## Human plasma polar metabolites in habitual vegans versus adults on a controlled omnivore diet

Self-reported vegans, vegan for at least six months, kept to their usual diet as outpatients. Omnivorous volunteers ate a controlled omnivore diet in an inpatient unit. Plasma from day 5, before any antibiotics, was compared between the groups by hydrophilic-interaction LC-MS in positive mode.

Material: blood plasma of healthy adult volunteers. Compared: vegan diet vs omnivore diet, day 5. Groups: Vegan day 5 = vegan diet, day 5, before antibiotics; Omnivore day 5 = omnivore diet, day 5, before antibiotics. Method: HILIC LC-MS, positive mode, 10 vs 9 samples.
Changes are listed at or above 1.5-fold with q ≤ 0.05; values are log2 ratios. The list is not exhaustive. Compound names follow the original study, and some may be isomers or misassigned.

Of 146 compounds tested, 7 were higher and 8 lower in “Vegan day 5” than in “Omnivore day 5”.

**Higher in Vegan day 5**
LPC 20:1: +1.1, q=0.001; LPE 18:3: +0.9, q=0.02; LPE 18:1: +0.8, q=0.02; LPC 24:0: +0.8, q=0.005; LPC O-18:1: +0.7, q=0.03; LPC 18:1: +0.7, q=0.005; CAR 18:1: +0.6, q=0.005.

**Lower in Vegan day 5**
3-Methylhistidine: -4.2, q=6e-14; LPE 20:1: -1.1, q=0.0005; SM 18:1;O2/14:0: -1.0, q=0.0005; SM 18:1;O2/18:0: -0.8, q=0.005; GABA: -0.8, q=0.001; CAR 5:1: -0.7, q=0.04; CAR 5:0: -0.7, q=0.003; SM 18:1;O2/20:0: -0.7, q=0.02.

3-Methylhistidine, which comes largely from the muscle protein in meat, is far lower in vegans. The groups were not randomized: vegans chose their diet long before the study and ate freely at home, so differences reflect long-term habits and lifestyle as well as the current diet.